# (3R)-hydroxymyristoyl-[acyl-carrier-protein] dehydratase (A0A0D3B0G3) in Brassica oleracea

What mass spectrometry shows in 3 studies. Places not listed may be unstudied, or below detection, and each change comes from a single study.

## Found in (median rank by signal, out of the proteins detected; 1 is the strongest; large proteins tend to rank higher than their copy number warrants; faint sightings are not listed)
leaf	no. 110 of 5200 (1 study)
fermented cabbage (microbial community with Brassica oleracea)	no. 490 of 1000 (1 study)

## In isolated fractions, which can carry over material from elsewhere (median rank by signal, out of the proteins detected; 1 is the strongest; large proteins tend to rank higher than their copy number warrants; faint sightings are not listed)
apoplast, extracellular vesicles	no. 180 of 890 (1 study)